Title: TPP2 (Tripeptidyl-peptidase 2) in Oryctolagus cuniculus [A0A5F9DCX4]

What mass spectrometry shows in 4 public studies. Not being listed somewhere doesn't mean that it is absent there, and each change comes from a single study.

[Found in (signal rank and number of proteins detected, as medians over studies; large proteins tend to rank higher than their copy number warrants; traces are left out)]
  seminal plasma  rank 110 of 460 (1 study)
  heart left ventricle  rank 530 of 4300 (1 study)
  liver (Oryctolagus cuniculus with Rabbit haemorrhagic disease virus)  rank 700 of 1200 (1 study)
  liver  rank 790 of 1100 (1 study)

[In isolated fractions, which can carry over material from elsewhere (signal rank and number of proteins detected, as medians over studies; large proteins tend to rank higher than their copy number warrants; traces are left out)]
  brain, extracellular vesicles  rank 76 of 1600 (1 study)
  sperm, membranes  rank 150 of 680 (1 study)